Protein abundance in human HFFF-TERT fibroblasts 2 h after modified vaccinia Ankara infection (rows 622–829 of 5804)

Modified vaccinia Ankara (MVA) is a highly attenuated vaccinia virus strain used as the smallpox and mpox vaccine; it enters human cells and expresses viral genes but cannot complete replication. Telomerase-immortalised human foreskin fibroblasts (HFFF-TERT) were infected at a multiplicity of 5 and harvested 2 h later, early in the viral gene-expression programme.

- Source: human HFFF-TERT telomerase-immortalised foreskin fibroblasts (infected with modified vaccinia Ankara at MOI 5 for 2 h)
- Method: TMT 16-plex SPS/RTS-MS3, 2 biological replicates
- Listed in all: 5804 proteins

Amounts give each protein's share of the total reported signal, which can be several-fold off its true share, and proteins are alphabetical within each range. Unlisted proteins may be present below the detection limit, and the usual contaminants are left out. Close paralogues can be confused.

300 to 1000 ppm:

| gene name | protein name | organism |
| --- | --- | --- |
| ACIN1 | Apoptotic chromatin condensation inducer in the nucleus | Homo sapiens |
| ACO1 | Cytoplasmic aconitate hydratase | Homo sapiens |
| ACSL4 | Long-chain-fatty-acid--CoA ligase 4 | Homo sapiens |
| ADK | Adenosine kinase | Homo sapiens |
| AHNAK2 | Protein AHNAK2 | Homo sapiens |
| AIMP1 | Aminoacyl tRNA synthase complex-interacting multifunctional protein 1 | Homo sapiens |
| AKAP13 | A-kinase anchor protein 13 | Homo sapiens |
| ALDH9A1 | 4-trimethylaminobutyraldehyde dehydrogenase | Homo sapiens |
| ANLN | Anillin | Homo sapiens |
| ANXA11 | Annexin A11 | Homo sapiens |
| AP1B1 | AP-1 complex subunit beta-1 | Homo sapiens |
| AP1G1 | AP-1 complex subunit gamma-1 | Homo sapiens |
| API5 | Apoptosis inhibitor 5 | Homo sapiens |
| APMAP | Adipocyte plasma membrane-associated protein | Homo sapiens |
| ARHGAP18 | Rho GTPase-activating protein 18 | Homo sapiens |
| ARHGDIA | Rho GDP-dissociation inhibitor 1 | Homo sapiens |
| ARL3 | ADP-ribosylation factor-like protein 3 | Homo sapiens |
| ARPC4 | Actin-related protein 2/3 complex subunit 4 | Homo sapiens |
| ATP2B1 | Plasma membrane calcium-transporting ATPase 1 | Homo sapiens |
| ATP5PD | ATP synthase peripheral stalk subunit d, mitochondrial | Homo sapiens |
| ATP5PO | ATP synthase peripheral stalk subunit OSCP, mitochondrial | Homo sapiens |
| ATP6V1C1 | V-type proton ATPase subunit C 1 | Homo sapiens |
| ATXN10 | Ataxin-10 | Homo sapiens |
| BAZ1B | Tyrosine-protein kinase BAZ1B | Homo sapiens |
| BCAP31 | B-cell receptor-associated protein 31 | Homo sapiens |
| BTF3 | Transcription factor BTF3 | Homo sapiens |
| CAP2 | Adenylyl cyclase-associated protein 2 | Homo sapiens |
| CAPZA1 | F-actin-capping protein subunit alpha-1 | Homo sapiens |
| CARS1 | Cysteine--tRNA ligase, cytoplasmic | Homo sapiens |
| CAVIN3 | Caveolae-associated protein 3 | Homo sapiens |
| CCAR2 | Cell cycle and apoptosis regulator protein 2 | Homo sapiens |
| CCN1 | CCN family member 1 | Homo sapiens |
| CD109 | CD109 antigen | Homo sapiens |
| CIT | Citron Rho-interacting kinase | Homo sapiens |
| CLIP1 | CAP-Gly domain-containing linker protein 1 | Homo sapiens |
| CNDP2 | Cytosolic non-specific dipeptidase | Homo sapiens |
| CNOT1 | CCR4-NOT transcription complex subunit 1 | Homo sapiens |
| COPS4 | COP9 signalosome complex subunit 4 | Homo sapiens |
| CORO1B | Coronin-1B | Homo sapiens |
| CPNE3 | Copine-3 | Homo sapiens |
| CSPG4 | Chondroitin sulfate proteoglycan 4 | Homo sapiens |
| CTNNB1 | Catenin beta-1 | Homo sapiens |
| CTPS1 | CTP synthase 1 | Homo sapiens |
| CYB5R3 | NADH-cytochrome b5 reductase 3 | Homo sapiens |
| CYCS | Cytochrome c | Homo sapiens |
| DBI | Acyl-CoA-binding protein | Homo sapiens |
| DBN1 | Drebrin | Homo sapiens |
| DCTN2 | Dynactin subunit 2 | Homo sapiens |
| DDOST | Dolichyl-diphosphooligosaccharide--protein glycosyltransferase 48 kDa subunit | Homo sapiens |
| DDT | D-dopachrome decarboxylase | Homo sapiens |
| DLD | Dihydrolipoyl dehydrogenase, mitochondrial | Homo sapiens |
| DLST | Dihydrolipoyllysine-residue succinyltransferase component of 2-oxoglutarate dehydrogenase complex, mitochondrial | Homo sapiens |
| DNAJA2 | DnaJ homolog subfamily A member 2 | Homo sapiens |
| DNAJC8 | DnaJ homolog subfamily C member 8 | Homo sapiens |
| DNM2 | Dynamin-2 | Homo sapiens |
| DNMT1 | DNA (cytosine-5)-methyltransferase 1 | Homo sapiens |
| DPP3 | Dipeptidyl peptidase 3 | Homo sapiens |
| DTYMK | Thymidylate kinase | Homo sapiens |
| ECHS1 | Enoyl-CoA hydratase, mitochondrial | Homo sapiens |
| EGFR | Epidermal growth factor receptor | Homo sapiens |
| EHD1 | EH domain-containing protein 1 | Homo sapiens |
| EIF2AK2 | Interferon-induced, double-stranded RNA-activated protein kinase | Homo sapiens |
| EIF2B1 | Translation initiation factor eIF2B subunit alpha | Homo sapiens |
| EIF2S3 | Eukaryotic translation initiation factor 2 subunit 3 | Homo sapiens |
| EIF4B | Eukaryotic translation initiation factor 4B | Homo sapiens |
| EPS8 | Epidermal growth factor receptor kinase substrate 8 | Homo sapiens |
| ERAP1 | Endoplasmic reticulum aminopeptidase 1 | Homo sapiens |
| ERLIN1 | Erlin-1 | Homo sapiens |
| ESD | S-formylglutathione hydrolase | Homo sapiens |
| ETFA | Electron transfer flavoprotein subunit alpha, mitochondrial | Homo sapiens |
| ETFB | Electron transfer flavoprotein subunit beta | Homo sapiens |
| FHL1 | Four and a half LIM domains protein 1 | Homo sapiens |
| FHL2 | Four and a half LIM domains protein 2 | Homo sapiens |
| FKBP9 | Peptidyl-prolyl cis-trans isomerase FKBP9 | Homo sapiens |
| FUBP1 | Far upstream element-binding protein 1 | Homo sapiens |
| GALNT2 | Polypeptide N-acetylgalactosaminyltransferase 2 | Homo sapiens |
| GBE1 | 1,4-alpha-glucan-branching enzyme | Homo sapiens |
| GNAS | Guanine nucleotide-binding protein G(s) subunit alpha isoforms XLas | Homo sapiens |
| GRPEL1 | GrpE protein homolog 1, mitochondrial | Homo sapiens |
| GSTK1 | Glutathione S-transferase kappa 1 | Homo sapiens |
| GSTM2 | Glutathione S-transferase Mu 2 | Homo sapiens |
| GTPBP4 | GTP-binding protein 4 | Homo sapiens |
| HARS1 | Histidine--tRNA ligase, cytoplasmic | Homo sapiens |
| HCFC1 | Host cell factor 1 | Homo sapiens |
| HGS | Hepatocyte growth factor-regulated tyrosine kinase substrate | Homo sapiens |
| HMGB1 | High mobility group protein B1 | Homo sapiens |
| HNRNPA1 | Heterogeneous nuclear ribonucleoprotein A1 | Homo sapiens |
| HNRNPUL1 | Heterogeneous nuclear ribonucleoprotein U-like protein 1 | Homo sapiens |
| HPRT1 | Hypoxanthine-guanine phosphoribosyltransferase | Homo sapiens |
| HSD17B10 | 3-hydroxyacyl-CoA dehydrogenase type-2 | Homo sapiens |
| HSPG2 | Basement membrane-specific heparan sulfate proteoglycan core protein | Homo sapiens |
| IDE | Insulin-degrading enzyme | Homo sapiens |
| IFI16 | Gamma-interferon-inducible protein 16 | Homo sapiens |
| INF2 | Inverted formin-2 | Homo sapiens |
| IQGAP3 | Ras GTPase-activating-like protein IQGAP3 | Homo sapiens |
| ITPA | Inosine triphosphate pyrophosphatase | Homo sapiens |
| KHDRBS1 | KH domain-containing, RNA-binding, signal transduction-associated protein 1 | Homo sapiens |
| KIF4A | Chromosome-associated kinesin KIF4A | Homo sapiens |
| LAMB1 | Laminin subunit beta-1 | Homo sapiens |
| LAMP1 | Lysosome-associated membrane glycoprotein 1 | Homo sapiens |
| LONP1 | Lon protease homolog, mitochondrial | Homo sapiens |
| LRRFIP1 | Leucine-rich repeat flightless-interacting protein 1 | Homo sapiens |
| MACROH2A1 | Core histone macro-H2A.1 | Homo sapiens |
| MANF | Mesencephalic astrocyte-derived neurotrophic factor | Homo sapiens |
| MAPK1 | Mitogen-activated protein kinase 1 | Homo sapiens |
| MARS1 | Methionine--tRNA ligase, cytoplasmic | Homo sapiens |
| METAP2 | Methionine aminopeptidase 2 | Homo sapiens |
| MSH6 | DNA mismatch repair protein Msh6 | Homo sapiens |
| MT2A | Metallothionein-2 | Homo sapiens |
| MVA093 | IMV heparin binding surface protein | Vaccinia virus |
| MVA102 | Primase D5 | Vaccinia virus |
| MVA128 | 23k IMV membrane protein | Vaccinia virus |
| MXRA5 | Matrix-remodeling-associated protein 5 | Homo sapiens |
| MYH11 | Myosin-11 | Homo sapiens |
| MYH14 | Myosin-14 | Homo sapiens |
| MYO5A | Unconventional myosin-Va | Homo sapiens |
| NAA50 | N-alpha-acetyltransferase 50 | Homo sapiens |
| NAP1L4 | Nucleosome assembly protein 1-like 4 | Homo sapiens |
| NDC80 | Kinetochore protein NDC80 homolog | Homo sapiens |
| NEK7 | Serine/threonine-protein kinase Nek7 | Homo sapiens |
| NEXN | Nexilin | Homo sapiens |
| NNMT | Nicotinamide N-methyltransferase | Homo sapiens |
| NOP56 | Nucleolar protein 56 | Homo sapiens |
| NRDC | Nardilysin | Homo sapiens |
| NUP205 | Nuclear pore complex protein Nup205 | Homo sapiens |
| OGDH | 2-oxoglutarate dehydrogenase complex component E1 | Homo sapiens |
| OXSR1 | Serine/threonine-protein kinase OSR1 | Homo sapiens |
| P3H1 | Prolyl 3-hydroxylase 1 | Homo sapiens |
| P4HA2 | Prolyl 4-hydroxylase subunit alpha-2 | Homo sapiens |
| PAFAH1B1 | Platelet-activating factor acetylhydrolase IB subunit beta | Homo sapiens |
| PARP4 | Protein mono-ADP-ribosyltransferase PARP4 | Homo sapiens |
| PBK | Lymphokine-activated killer T-cell-originated protein kinase | Homo sapiens |
| PDCD11 | Protein RRP5 homolog | Homo sapiens |
| PDHB | Pyruvate dehydrogenase E1 component subunit beta, mitochondrial | Homo sapiens |
| PGLS | 6-phosphogluconolactonase | Homo sapiens |
| PITPNB | Phosphatidylinositol transfer protein beta isoform | Homo sapiens |
| PNP | Purine nucleoside phosphorylase | Homo sapiens |
| POGLUT3 | Protein O-glucosyltransferase 3 | Homo sapiens |
| PPFIBP1 | Liprin-beta-1 | Homo sapiens |
| PPP1CA | Serine/threonine-protein phosphatase PP1-alpha catalytic subunit | Homo sapiens |
| PRKAR1A | cAMP-dependent protein kinase type I-alpha regulatory subunit | Homo sapiens |
| PRPF6 | Pre-mRNA-processing factor 6 | Homo sapiens |
| PRRC2C | Protein PRRC2C | Homo sapiens |
| PSMA5 | Proteasome subunit alpha type-5 | Homo sapiens |
| PSMB7 | Proteasome subunit beta type-7 | Homo sapiens |
| PSMC6 | 26S proteasome regulatory subunit 10B | Homo sapiens |
| PSME2 | Proteasome activator complex subunit 2 | Homo sapiens |
| PUF60 | Poly(U)-binding-splicing factor PUF60 | Homo sapiens |
| RAB18 | Ras-related protein Rab-18 | Homo sapiens |
| RAB1A | Ras-related protein Rab-1A | Homo sapiens |
| RAI14 | Ankycorbin | Homo sapiens |
| RANBP1 | Ran-specific GTPase-activating protein | Homo sapiens |
| RBBP7 | Histone-binding protein RBBP7 | Homo sapiens |
| RMDN1 | Regulator of microtubule dynamics protein 1 | Homo sapiens |
| RO60 | RNA-binding protein RO60 | Homo sapiens |
| RPL11 | Large ribosomal subunit protein uL5 | Homo sapiens |
| RPL15 | Large ribosomal subunit protein eL15 | Homo sapiens |
| RPL21 | Large ribosomal subunit protein eL21 | Homo sapiens |
| RPL30 | Large ribosomal subunit protein eL30 | Homo sapiens |
| RPL38 | Large ribosomal subunit protein eL38 | Homo sapiens |
| RPN2 | Dolichyl-diphosphooligosaccharide--protein glycosyltransferase subunit 2 | Homo sapiens |
| RPS11 | Small ribosomal subunit protein uS17 | Homo sapiens |
| RPS15A | Small ribosomal subunit protein uS8 | Homo sapiens |
| RPS24 | Small ribosomal subunit protein eS24 | Homo sapiens |
| RPS5 | Small ribosomal subunit protein uS7 | Homo sapiens |
| RPS8 | Small ribosomal subunit protein eS8 | Homo sapiens |
| RRM1 | Ribonucleoside-diphosphate reductase large subunit | Homo sapiens |
| RSU1 | Ras suppressor protein 1 | Homo sapiens |
| S100A10 | Protein S100-A10 | Homo sapiens |
| SAFB2 | Scaffold attachment factor B2 | Homo sapiens |
| SAR1A | Small COPII coat GTPase SAR1A | Homo sapiens |
| SBDS | Ribosome maturation protein SBDS | Homo sapiens |
| SCFD1 | Sec1 family domain-containing protein 1 | Homo sapiens |
| SF3A3 | Splicing factor 3A subunit 3 | Homo sapiens |
| SKIC3 | Superkiller complex protein 3 | Homo sapiens |
| SLC25A3 | Solute carrier family 25 member 3 | Homo sapiens |
| SLC3A2 | Amino acid transporter heavy chain SLC3A2 | Homo sapiens |
| SLK | STE20-like serine/threonine-protein kinase | Homo sapiens |
| SMCHD1 | Structural maintenance of chromosomes flexible hinge domain-containing protein 1 | Homo sapiens |
| SMS | Spermine synthase | Homo sapiens |
| SOD1 | Superoxide dismutase [Cu-Zn] | Homo sapiens |
| SRM | Spermidine synthase | Homo sapiens |
| SRP68 | Signal recognition particle subunit SRP68 | Homo sapiens |
| SRP72 | Signal recognition particle subunit SRP72 | Homo sapiens |
| SSRP1 | FACT complex subunit SSRP1 | Homo sapiens |
| STAT3 | Signal transducer and activator of transcription 3 | Homo sapiens |
| STK10 | Serine/threonine-protein kinase 10 | Homo sapiens |
| SUB1 | Activated RNA polymerase II transcriptional coactivator p15 | Homo sapiens |
| SYNE2 | Nesprin-2 | Homo sapiens |
| TMEM263 | Transmembrane protein 263 | Homo sapiens |
| TMPO | Lamina-associated polypeptide 2, isoform alpha | Homo sapiens |
| TNKS1BP1 | 182 kDa tankyrase-1-binding protein | Homo sapiens |
| TNS3 | Tensin-3 | Homo sapiens |
| TOMM34 | Mitochondrial import receptor subunit TOM34 | Homo sapiens |
| TRIO | Triple functional domain protein | Homo sapiens |
| TRIOBP | TRIO and F-actin-binding protein | Homo sapiens |
| TRIP11 | Thyroid receptor-interacting protein 11 | Homo sapiens |
| TWF1 | Twinfilin-1 | Homo sapiens |
| TXNL1 | Thioredoxin-like protein 1 | Homo sapiens |
| U2AF2 | Splicing factor U2AF 65 kDa subunit | Homo sapiens |
| UFL1 | E3 UFM1-protein ligase 1 | Homo sapiens |
| USP15 | Ubiquitin carboxyl-terminal hydrolase 15 | Homo sapiens |
| VAPA | Vesicle-associated membrane protein-associated protein A | Homo sapiens |
| VASP | Vasodilator-stimulated phosphoprotein | Homo sapiens |
| VBP1 | Prefoldin subunit 3 | Homo sapiens |
| WARS1 | Tryptophan--tRNA ligase, cytoplasmic | Homo sapiens |
| YWHAB | 14-3-3 protein beta/alpha | Homo sapiens |
| YWHAH | 14-3-3 protein eta | Homo sapiens |